utp23 – rRNA-processing protein utp23, Schizosaccharomyces pombe

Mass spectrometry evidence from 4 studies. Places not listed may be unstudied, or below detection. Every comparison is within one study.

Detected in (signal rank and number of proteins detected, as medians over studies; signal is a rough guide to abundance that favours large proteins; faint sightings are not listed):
  cultured cells	rank 1600 of 3000 (2 studies)

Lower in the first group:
  phosphate-free medium for 8 h vs before starvation — Schizosaccharomyces pombe whole-cell lysates — 2x
  phosphate-free medium for 12 h vs before starvation — Schizosaccharomyces pombe whole-cell lysates — 2.8x
  phosphate-free medium for 24 h vs before starvation — Schizosaccharomyces pombe whole-cell lysates — 3.3x
  phosphate starvation for 12 h vs phosphate-replete medium — culture medium of Schizosaccharomyces pombe cells grown in defined synthetic medium for 12 h — 3.7x (n=3)